**Arabidopsis thaliana SEH1, Protein SEH1 [Q93VR9]**

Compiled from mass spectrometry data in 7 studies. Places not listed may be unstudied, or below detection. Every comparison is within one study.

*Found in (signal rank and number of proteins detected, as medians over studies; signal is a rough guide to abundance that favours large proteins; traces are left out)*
  mature pollen — #2000 of 3700 (1 study)
  root — #2900 of 7300 (2 studies, 2900 to 3000)
  seedling — #3200 of 5700 (2 studies, 2300 to 4200)
  shoot — #3400 of 6100 (2 studies, 3400 to 3500)
  seed — #5100 of 7800 (1 study)

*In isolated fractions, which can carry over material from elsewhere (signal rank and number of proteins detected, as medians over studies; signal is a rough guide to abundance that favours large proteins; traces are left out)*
  leaf nuclei, nuclear extract — #380 of 1600 (1 study)

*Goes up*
  150 mM NaCl for 2 days vs untreated, in Col-0 [seedlings of Arabidopsis thaliana Col-0]: 1.8x (n=3)